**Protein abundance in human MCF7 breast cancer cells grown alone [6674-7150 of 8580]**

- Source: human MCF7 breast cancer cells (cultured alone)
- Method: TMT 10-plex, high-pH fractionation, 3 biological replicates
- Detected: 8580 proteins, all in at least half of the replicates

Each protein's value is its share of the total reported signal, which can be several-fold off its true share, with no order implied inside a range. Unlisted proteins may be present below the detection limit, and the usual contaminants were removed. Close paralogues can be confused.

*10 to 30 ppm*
Lactosylceramide 4-alpha-galactosyltransferase (A4GALT); ATP-binding cassette sub-family C member 3 (ABCC3); Atypical chemokine receptor 3 (ACKR3); Acyl-coenzyme A thioesterase 11 (ACOT11); Actin-related protein 6 (ACTR6); Adiponectin receptor protein 2 (ADIPOR2); AF4/FMR2 family member 1 (AFF1); Protein argonaute-3 (AGO3); 1-acyl-sn-glycerol-3-phosphate acyltransferase beta (AGPAT2); Type-1 angiotensin II receptor-associated protein (AGTRAP); Dol-P-Man:Man(7)GlcNAc(2)-PP-Dol alpha-1,6-mannosyltransferase (ALG12).
Archaemetzincin-2 (AMZ2); Adenine nucleotide translocase lysine N-methyltransferase (ANTKMT); Annexin A8 (ANXA8); Rho GTPase-activating protein 11A (ARHGAP11A); Rho GTPase-activating protein 27 (ARHGAP27); Rho guanine nucleotide exchange factor 17 (ARHGEF17); ADP-ribosylation factor-like protein 15 (ARL15); Ataxin-7-like protein 3B (ATXN7L3B); Methylglutaconyl-CoA hydratase, mitochondrial (AUH); Axin-1 (AXIN1); BMP and activin membrane-bound inhibitor homolog (BAMBI).
Breast cancer anti-estrogen resistance 2 (BCAR2); Bcl-2-like protein 11 (BCL2L11); B-cell CLL/lymphoma 9 protein (BCL9); Dehydrogenase/reductase SDR family member 6 (BDH2); Biogenesis of lysosome-related organelles complex 1 subunit 6 (BLOC1S6); Golgin-45 (BLZF1); Bone morphogenetic protein receptor type-2 (BMPR2); Bisphosphoglycerate mutase (BPGM); Ester hydrolase C11orf54 (C11orf54); Uncharacterized protein C1orf21 (C1orf21); Uncharacterized protein C1orf50 (C1orf50).
Phospholipid transfer protein C2CD2L (C2CD2L); Uncharacterized protein C2orf42 (C2orf42); C5a anaphylatoxin chemotactic receptor 2 (C5AR2); Caspase recruitment domain-containing protein 10 (CARD10); CASP8-associated protein 2 (CASP8AP2); G1/S-specific cyclin-E2 (CCNE2); Cyclin-dependent kinase 11A (CDK11A); Cerebellar degeneration-related protein 2 (CDR2); CCAAT/enhancer-binding protein gamma (CEBPG); Centrosomal protein of 95 kDa (CEP95); Cysteine-rich hydrophobic domain-containing protein 2 (CHIC2).
N-chimaerin (CHN1); Protein Churchill (CHURC1); H(+)/Cl(-) exchange transporter 5 (CLCN5); C-Maf-inducing protein (CMIP); CCR4-NOT transcription complex subunit 6-like (CNOT6L); Consortin (CNST); E3 ubiquitin-protein ligase COP1 (COP1); Cysteine and glycine-rich protein 2 (CSRP2); Carboxy-terminal domain RNA polymerase II polypeptide A small phosphatase 1 (CTDSP1); Dipeptidyl peptidase 1 (CTSC); Cytoplasmic FMR1-interacting protein 2 (CYFIP2).
DDB1- and CUL4-associated factor 12 (DCAF12); Discoidin, CUB and LCCL domain-containing protein 1 (DCBLD1); ATP-dependent RNA helicase DDX19B (DDX19B); Sphingolipid delta(4)-desaturase/C4-monooxygenase DES2 (DEGS2); Dedicator of cytokinesis protein 1 (DOCK1); Protein dopey-1 (DOPEY1); Diphthine--ammonia ligase (DPH6); Segment polarity protein dishevelled homolog DVL-1 (DVL1); Transcription factor E2F3 (E2F3); E2F-associated phosphoprotein (EAPP); Endosome/lysosome-associated apoptosis and autophagy regulator family member 2 (ELAPOR2).
ER membrane protein complex subunit 9 (EMC9); Cytosolic endo-beta-N-acetylglucosaminidase (ENGASE); Nucleoside diphosphate phosphatase ENTPD5 (ENTPD5); Ectonucleoside triphosphate diphosphohydrolase 6 (ENTPD6); Ectonucleoside triphosphate diphosphohydrolase 7 (ENTPD7); Ectopic P granules protein 5 homolog (EPG5); ETS domain-containing transcription factor ERF (ERF); Protein FAM118B (FAM118B); Protein FAM199X (FAM199X); Protein FAM219B (FAM219B); Protein FAM234B (FAM234B).
Protein FAM64A (FAM64A); F-box only protein 33 (FBXO33); FYVE, RhoGEF and PH domain-containing protein 6 (FGD6); FGGY carbohydrate kinase domain-containing protein (FGGY); Leucine-rich repeat transmembrane protein FLRT3 (FLRT3); Formin-like protein 2 (FMNL2); Tyrosine-protein kinase Fyn (FYN); Fizzy-related protein homolog (FZR1); Endothelial transcription factor GATA-2 (GATA2); Non-lysosomal glucosylceramidase (GBA2); Gem-associated protein 8 (GEMIN8).
Glucose-fructose oxidoreductase domain-containing protein 2 (GFOD2); Golgi-associated plant pathogenesis-related protein 1 (GLIPR2); Glutaredoxin-1 (GLRX); N-acetylglucosamine-1-phosphotransferase subunit gamma (GNPTG); Glycerol-3-phosphate acyltransferase 1, mitochondrial (GPAM); GPN-loop GTPase 3 (GPN3); GRAM domain-containing protein 2B (GRAMD2B); Glutamate receptor-interacting protein 1 (GRIP1); GSK3B-interacting protein (GSKIP); Glutathione S-transferase Mu 4 (GSTM4); Transcription factor HES-1 (HES1).
Hereditary hemochromatosis protein (HFE); Protein Hikeshi (HIKESHI); Homer protein homolog 2 (HOMER2); Hyccin 2 (HYCC2); INO80 complex subunit E (INO80E); IQ motif and SEC7 domain-containing protein 2 (IQSEC2); Interferon regulatory factor 5 (IRF5); Integral membrane protein 2C (ITM2C); BTB/POZ domain-containing protein KCTD20 (KCTD20); Kinesin-like protein KIF3C (KIF3C); Kelch-like protein 36 (KLHL36).
Kelch-like protein 42 (KLHL42); Histone-lysine N-methyltransferase KMT5B (KMT5B); Lysyl oxidase homolog 2 (LOXL2); Transcription factor MafK (MAFK); Melanoma-associated antigen 3 (MAGEA3); Mitogen-activated protein kinase kinase kinase 3 (MAP3K3); Microtubule-associated serine/threonine-protein kinase 4 (MAST4); Membrane-bound glycerophospholipid O-acyltransferase 2 (MBOAT2); MBT domain-containing protein 1 (MBTD1); Mesoderm-specific transcript homolog protein (MEST); Probable methyltransferase-like protein 25 (METTL25).
Uroporphyrinogen-III synthase (Mgu); Mitochondrial dynamics protein MID51 (MIEF1); Mitoguardin 2 (MIGA2); Protein Mis18-alpha (MIS18A); MKL/myocardin-like protein 1 (mkl1); Protein AF-10 (MLLT10); Matrix metalloproteinase-15 (MMP15); Myelin protein zero-like protein 2 (MPZL2); Mitochondrial amidoxime reducing component 2 (MTARC2); Transcription termination factor 1, mitochondrial (MTERF1); Mitochondrial fission regulator 1-like (MTFR1L).
Phosphatidylinositol-3,5-bisphosphate 3-phosphatase MTMR2 (MTMR2); Mucin-5AC (MUC5AC); Interferon-induced GTP-binding protein Mx1 (MX1); Nck-associated protein 5-like (NCKAP5L); NADH dehydrogenase [ubiquinone] 1 subunit C1, mitochondrial (NDUFC1); Nectin-4 (NECTIN4); Nuclear factor of activated T-cells, cytoplasmic 3 (NFATC3); Neurensin-2 (NRSN2); Oligophrenin-1 (OPHN1); tRNA N6-adenosine threonylcarbamoyltransferase, mitochondrial (OSGEPL1); Osteopetrosis-associated transmembrane protein 1 (OSTM1).
Polyadenylate-binding protein 2 (PABPN1); PAN2-PAN3 deadenylation complex subunit PAN3 (PAN3); Protein mono-ADP-ribosyltransferase PARP16 (PARP16); Protocadherin-1 (PCDH1); Polycomb group RING finger protein 1 (PCGF1); ProSAAS (PCSK1N); [Pyruvate dehydrogenase (acetyl-transferring)] kinase isozyme 1, mitochondrial (PDK1); Pyroglutamyl-peptidase 1 (PGPEP1); Urokinase plasminogen activator surface receptor (PLAUR); Phospholipase D1 (PLD1); Pleckstrin homology domain-containing family A member 2 (PLEKHA2).
Protein phosphatase 1E (PPM1E); Protein phosphatase 1L (PPM1L); Protein phosphatase 1 regulatory subunit 12B (PPP1R12B); Serine/threonine-protein phosphatase 2A 55 kDa regulatory subunit B delta isoform (PPP2R2D); Serine/threonine-protein phosphatase 2A regulatory subunit B'' subunit alpha (PPP2R3A); Prolactin receptor (PRLR); Prostasin (PRSS8); Phosphoribosyltransferase domain-containing protein 1 (PRTFDC1); Presenilin-1 (PSEN1); Pentatricopeptide repeat-containing protein 2, mitochondrial (PTCD2); Tyrosine-protein phosphatase non-receptor type 3 (PTPN3).
Receptor-type tyrosine-protein phosphatase S (PTPRS); R3H and coiled-coil domain-containing protein 1 (R3HCC1); Ras-related protein Rab-19 (RAB19); Ras-related protein Rab-34, isoform NARR (RAB34); Ras-related protein Rab-3A (RAB3A); Rab-3A-interacting protein (RAB3IP); Ras-related protein Rab-6B (RAB6B); Ras-related C3 botulinum toxin substrate 2 (RAC2); Retinoic acid receptor alpha (RARA); RNA exonuclease 1 homolog (REXO1); Regulator of G-protein signaling 3 (RGS3).
Regulator of microtubule dynamics protein 2 (RMDN2); E3 ubiquitin-protein transferase RMND5B (RMND5B); Ribonuclease H1 (RNASEH1); E3 ubiquitin-protein ligase RNFT1 (RNFT1); Ribosomal protein S6 kinase delta-1 (RPS6KC1); Protein salvador homolog 1 (SAV1); SAYSvFN domain-containing protein 1 (SAYSD1); Stearoyl-CoA desaturase 5 (SCD5); Short coiled-coil protein (SCOC); Protein sel-1 homolog 3 (SEL1L3); Selenoprotein N (SELENON).
SH2B adapter protein 1 (SH2B1); SH3 domain-containing protein 19 (SH3D19); E3 ubiquitin-protein ligase SHPRH (SHPRH); Protein SHQ1 homolog (SHQ1); E3 ubiquitin-protein ligase SIAH2 (SIAH2); Serine/threonine-protein kinase SIK3 (SIK3); NAD-dependent protein deacetylase sirtuin-3, mitochondrial (SIRT3); Solute carrier family 12 member 4 (SLC12A4); Sialin (SLC17A5); Solute carrier family 25 member 16 (SLC25A16); Sodium-independent sulfate anion transporter (SLC26A11).
UDP-galactose translocator (SLC35A2); Sodium/myo-inositol cotransporter (SLC5A3); Sodium/hydrogen exchanger 6 (SLC9A6); Sodium/hydrogen exchanger 7 (SLC9A7); snRNA-activating protein complex subunit 1 (SNAPC1); Sorting nexin-33 (SNX33); Ankyrin repeat domain-containing protein SOWAHC (SOWAHC); Spermatogenesis-associated protein 2 (SPATA2); Spindlin interactor and repressor of chromatin-binding protein (SPINDOC); Protein phosphatase Slingshot homolog 2 (SSH2); StAR-related lipid transfer protein 3 (STARD3).
Stanniocalcin-1 (STC1); STE20-related kinase adapter protein alpha (STRADA); Serine/threonine/tyrosine-interacting protein (STYX); Small ubiquitin-related modifier 3 (SUMO3); TGF-beta-activated kinase 1 and MAP3K7-binding protein 2 (TAB2); TATA box-binding protein-associated factor RNA polymerase I subunit C (TAF1C); Tapasin-related protein (TAPBPL); Transcription factor 12 (TCF12); TCF3 fusion partner (TFPT); Peroxynitrite isomerase THAP4 (THAP4); Treslin (TICRR).
Mitochondrial import inner membrane translocase subunit Tim10 B (TIMM10B); Metalloproteinase inhibitor 1 (TIMP1); TLC domain-containing protein 3A (TLCD3A); Transmembrane protein 106C (TMEM106C); Complex I assembly factor TMEM126B, mitochondrial (TMEM126B); Transmembrane protein 128 (TMEM128); Transmembrane protein 223 (TMEM223); Transmembrane protein 248 (TMEM248); Transmembrane protein 39A (TMEM39A); Transmembrane protein 41B (TMEM41B); Transmembrane protein 87B (TMEM87B).
Transmembrane protein 94 (TMEM94); Transmembrane protein 9B (TMEM9B); Transmembrane and ubiquitin-like domain-containing protein 2 (TMUB2); Tumor necrosis factor alpha-induced protein 8 (TNFAIP8); Trinucleotide repeat-containing gene 6B protein (TNRC6B); Translocating chain-associated membrane protein 2 (TRAM2); E3 ubiquitin-protein ligase TRIM41 (TRIM41); Probable tRNA (uracil-O(2)-)-methyltransferase (TRMT44); tRNA selenocysteine 1-associated protein 1 (TRNAU1AP); tRNA 2'-phosphotransferase 1 (TRPT1); tRNA-splicing endonuclease subunit Sen15 (TSEN15).
Tetraspanin-3 (TSPAN3); Tetratricopeptide repeat protein 8 (TTC8); Thioredoxin domain-containing protein 16 (TXNDC16); Thioredoxin-interacting protein (TXNIP); Thioredoxin reductase 3 (TXNRD3); Upstream-binding protein 1 (UBP1); UL16-binding protein 2 (ULBP2); Ubiquitin carboxyl-terminal hydrolase 12 (USP12); von Hippel-Lindau disease tumor suppressor (VHL); Actin-binding protein WASF1 (WASF1); WD repeat and coiled-coil-containing protein (WDCP).
Telomerase Cajal body protein 1 (WRAP53); Protein YIPF1 (YIPF1); Probable splicing factor YJU2B (YJU2B); Zinc finger and BTB domain-containing protein 14 (ZBTB14); Zinc finger and BTB domain-containing protein 21 (ZBTB21); Palmitoyltransferase ZDHHC6 (ZDHHC6); AN1-type zinc finger protein 3 (ZFAND3); AN1-type zinc finger protein 5 (ZFAND5); Zinc finger protein 708 (ZNF708); Zinc finger protein 737 (ZNF737); Zinc finger protein 740 (ZNF740).
Zinc finger protein 791 (ZNF791); Zinc finger protein 808 (ZNF808); Zinc finger protein 91 (ZNF91); Zinc finger protein 93 (ZNF93).

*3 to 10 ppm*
Alpha/beta hydrolase domain-containing protein 17B (ABHD17B); Tyrosine-protein kinase ABL2 (ABL2); Ankyrin repeat domain-containing protein 16 (ANKRD16); Ankyrin repeat domain-containing protein 40 (ANKRD40); AT-rich interactive domain-containing protein 5B (ARID5B); Ankyrin repeat and SOCS box protein 1 (ASB1); Isoaspartyl peptidase/L-asparaginase (ASRGL1); Cysteine protease ATG4A (ATG4A); Tyrosine-protein kinase receptor UFO (AXL); 5-azacytidine-induced protein 2 (AZI2); Beta-1,4-galactosyltransferase 5 (B4GALT5); BCL-6 corepressor-like protein 1 (BCORL1); Biogenesis of lysosome-related organelles complex 1 subunit 5 (BLOC1S5); BTB/POZ domain-containing protein 9 (BTBD9); Uncharacterized protein C1orf122 (C1orf122); Protein C3orf33 (C3orf33); UPF0669 protein C6orf120 (C6orf120); Carbonic anhydrase 13 (CA13); Coiled-coil domain-containing protein 126 (CCDC126); Coiled-coil domain-containing protein 167 (CCDC167); Coiled-coil domain-containing protein 71L (CCDC71L); Cyclin-Y-like protein 1 (CCNYL1); Centriole, cilia and spindle-associated protein (CCSAP); Cyclin-dependent kinase 18 (CDK18); Cyclin-dependent kinase inhibitor 1B (CDKN1B).
CDKN2AIP N-terminal-like protein (CDKN2AIPNL); Centromere protein M (CENPM); Centromere protein X (CENPX); Centrin-3 (CETN3); Carbohydrate sulfotransferase 15 (CHST15); Cyclin-dependent kinase 2-interacting protein (CINP); Chloride channel protein 2 (CLCN2); Claudin-3 (CLDN3); Collagen alpha-1(I) chain (COL1A1); COMM domain-containing protein 6 (COMMD6); Coordinator of PRMT5 and differentiation stimulator (COPRS); Centrosomal P4.1-associated protein (CPAP); Copine-2 (CPNE2); Carnitine O-acetyltransferase (CRAT); Cryptochrome-1 (CRY1); CTD nuclear envelope phosphatase 1 (CTDNEP1); CUE domain-containing protein 1 (CUEDC1); DCN1-like protein 3 (DCUN1D3); DENN domain-containing protein 11 (DENND11); Dystrophin (DMD); Dolichyldiphosphatase 1 (DOLPP1); ETS-related transcription factor Elf-4 (ELF4); Ecto-NOX disulfide-thiol exchanger 2 (ENOX2); Ectonucleoside triphosphate diphosphohydrolase 4 (ENTPD4); Transcription factor ETV6 (ETV6).
Nuclease EXOG, mitochondrial (EXOG); Protein FAM185A (FAM185A); FAST kinase domain-containing protein 1, mitochondrial (FASTKD1); F-box/WD repeat-containing protein 8 (FBXW8); F-BAR and double SH3 domains protein 1 (FCHSD1); FHF complex subunit HOOK-interacting protein 1B (FHIP1B); Polyphosphoinositide phosphatase (FIG4); Choline/ethanolamine transporter FLVCR1 (FLVCR1); Choline/ethanolamine transporter FLVCR2 (FLVCR2); Forkhead box protein C1 (FOXC1); FERM domain-containing protein 8 (FRMD8); GDP-fucose protein O-fucosyltransferase 4 (FUT11); Transcription factor GATA-6 (GATA6); Beta-galactosidase-1-like protein 2 (GLB1L2); Probable G-protein-coupled receptor 179 (GPR179); Serine/threonine-protein kinase haspin (HASPIN); Holliday junction recognition protein (HJURP); Heat shock factor protein 2 (HSF2); SOSS complex subunit C (INIP); IQ calmodulin-binding motif-containing protein 1 (IQCB1); Protein Jade-1 (JADE1); Tyrosine-protein kinase JAK2 (JAK2); Katanin-interacting protein (KATNIP); KH domain-containing, RNA-binding, signal transduction-associated protein 3 (KHDRBS3); Kinesin light chain 3 (KLC3).
Kelch domain-containing protein 3 (KLHDC3); Kelch-like protein 26 (KLHL26); Probable D-lactate dehydrogenase, mitochondrial (LDHD); Phosphatidate phosphatase LPIN2 (LPIN2); Ligand-dependent nuclear receptor-interacting factor 1 (LRIF1); Prolow-density lipoprotein receptor-related protein 1 (LRP1); Lymphocyte antigen 75 (LY75); MAP3K12-binding inhibitory protein 1 (MBIP); Mediator of RNA polymerase II transcription subunit 19 (MED19); Homeobox protein Meis1 (MEIS1); Methyltransferase-like protein 7B (METTL7B); Lactadherin (MFGE8); Migration and invasion enhancer 1 (MIEN1); Mesoderm induction early response protein 3 (MIER3); Myeloid leukemia factor 2 (MLF2); Methylmalonic aciduria and homocystinuria type D protein, mitochondrial (MMADHC); Meiotic nuclear division protein 1 homolog (MND1); MOB kinase activator 3A (MOB3A); Mitochondrial fission process protein 1 (MTFP1); Mitochondrial transcription rescue factor 1 (MTRES1); Myc proto-oncogene protein (MYC); Myosin light chain 6B (MYL6B); Nicotinate phosphoribosyltransferase (NAPRT); Neuron navigator 3 (NAV3); Enhancer of filamentation 1 (NEDD9).
Nuclear factor 1 A-type (NFIA); NLR family member X1 (NLRX1); Nucleoside diphosphate kinase (NME4); Nucleolar protein 4-like (NOL4L); Nodal modulator 3 (NOMO3); Protein NPAT (NPAT); GATOR1 complex protein NPRL3 (NPRL3); Nuclear receptor subfamily 2 group C member 1 (NR2C1); tRNA (cytosine(34)-C(5))-methyltransferase, mitochondrial (NSUN3); Protein N-terminal asparagine amidohydrolase (NTAN1); Uridine diphosphate glucose pyrophosphatase NUDT14 (NUDT14); Nucleoside diphosphate-linked moiety X motif 6 (NUDT6); Opioid growth factor receptor-like protein 1 (OGFRL1); PABIR family member 2 (PABIR2); Protocadherin beta-3 (PCDHB3); cGMP-inhibited 3',5'-cyclic phosphodiesterase 3B (PDE3B); Retinal rod rhodopsin-sensitive cGMP 3',5'-cyclic phosphodiesterase subunit delta (PDE6D); Peroxisome assembly protein 12 (PEX12); PHD finger protein 1 (PHF1); Pleckstrin homology-like domain family B member 3 (PHLDB3); Progesterone-induced-blocking factor 1 (PIBF1); Glucosaminyl-phosphatidylinositol-acyltransferase PIGW (PIGW); Type 2 phosphatidylinositol 4,5-bisphosphate 4-phosphatase (PIP4P2); Polycystin-2 (PKD2); Homeobox protein PKNOX1 (PKNOX1).
Pleckstrin homology domain-containing family A member 1 (PLEKHA1); DNA polymerase eta (POLH); DNA polymerase lambda (POLL); DNA-directed RNA polymerases I, II, and III subunit RPABC4 (POLR2K); DNA-directed RNA polymerase III subunit RPC7-like (POLR3GL); 5'-AMP-activated protein kinase subunit gamma-2 (PRKAG2); Proline-rich protein 14 (PRR14); Protein PRR5-ARHGAP8 (PRR5-ARHGAP8); PH and SEC7 domain-containing protein 4 (PSD4); 6-pyruvoyl tetrahydrobiopterin synthase (PTS); Rab11 family-interacting protein 3 (RAB11FIP3); Ras-related protein Rab-20 (RAB20); Ras-related protein Rap-2a (RAP2A); Ras association domain-containing protein 1 (RASSF1); CAAX prenyl protease 2 (RCE1); Retinol dehydrogenase 10 (RDH10); E3 ubiquitin-protein ligase RNF139 (RNF139); E3 ubiquitin-protein ligase RNF170 (RNF170); RNA pseudouridylate synthase domain-containing protein 1 (RPUSD1); RWD domain-containing protein 3 (RWDD3); Secernin-3 (SCRN3); Protein sidekick-2 (SDK2); Semaphorin-7A (SEMA7A); SID1 transmembrane family member 1 (SIDT1); NAD-dependent protein deacylase sirtuin-6 (SIRT6).
Mitochondrial glutathione transporter SLC25A39 (SLC25A39); Solute carrier family 26 member 6 (SLC26A6); Equilibrative nucleoside transporter 2 (SLC29A2); Structure-specific endonuclease subunit SLX4 (SLX4); U11/U12 small nuclear ribonucleoprotein 48 kDa protein (SNRNP48); Transcription factor SOX-9 (SOX9); Protein spinster homolog 1 (SPNS1); Sterol regulatory element-binding protein 2 (SREBF2); Serine racemase (SRR); Calcium-responsive transactivator (SS18L1); Protein phosphatase Slingshot homolog 1 (SSH1); Afadin- and alpha-actinin-binding protein (SSX2IP); Serine/threonine-protein kinase STK11 (STK11); Serine/threonine-protein kinase 38-like (STK38L); CST complex subunit STN1 (STN1); Syntaxin-binding protein 4 (STXBP4); Nesprin-1 (SYNE1); TBC1 domain family member 12 (TBC1D12); TATA box-binding protein-like 1 (TBPL1); AP-4 complex accessory subunit Tepsin (TEPSIN); Transforming growth factor-beta-induced protein ig-h3 (TGFBI); Thrombospondin type-1 domain-containing protein 4 (THSD4); Mitochondrial import inner membrane translocase subunit Tim17-B (TIMM17B); Metalloproteinase inhibitor 3 (TIMP3); TERF1-interacting nuclear factor 2 (TINF2).
Transmembrane protein 161B (TMEM161B); Transmembrane protein 181 (TMEM181); BTB/POZ domain-containing adapter for CUL3-mediated RhoA degradation protein 2 (TNFAIP1); E3 ubiquitin-protein ligase TRIM11 (TRIM11); Tripartite motif-containing protein 44 (TRIM44); Tubulin--tyrosine ligase (TTL); Protein tweety homolog 3 (TTYH3); Thioredoxin-like protein 4B (TXNL4B); Ubiquitin-conjugating enzyme E2 E2 (UBE2E2); Putative E3 ubiquitin-protein ligase UNKL (UNKL); Guanine nucleotide exchange factor VAV3 (VAV3); Very low-density lipoprotein receptor (VLDLR); V-set domain-containing T-cell activation inhibitor 1 (VTCN1); WASH complex subunit 2C (WASHC2C); WD repeat, SAM and U-box domain-containing protein 1 (WDSUB1); WD and tetratricopeptide repeats protein 1 (WDTC1); Zinc finger and BTB domain-containing protein 1 (ZBTB1); Zinc finger and BTB domain-containing protein 24 (ZBTB24); Zinc finger and BTB domain-containing protein 48 (ZBTB48); Endoribonuclease ZC3H12A (ZC3H12A); Zinc finger CCHC domain-containing protein 7 (ZCCHC7); Palmitoyltransferase ZDHHC18 (ZDHHC18); Palmitoyltransferase ZDHHC21 (ZDHHC21); Zinc finger protein 1 homolog (ZFP1); Zinc finger MIZ domain-containing protein 2 (ZMIZ2).
Zinc finger protein 224 (ZNF224); Zinc finger protein 331 (ZNF331); Zinc finger protein 407 (ZNF407); Zinc finger protein 66 (ZNF66); Zinc finger protein 689 (ZNF689); Zinc finger protein 7 (ZNF7); Zinc finger protein 805 (ZNF805); E3 ubiquitin-protein ligase ZNRF1 (ZNRF1); Uncharacterized protein ZSWIM9 (ZSWIM9).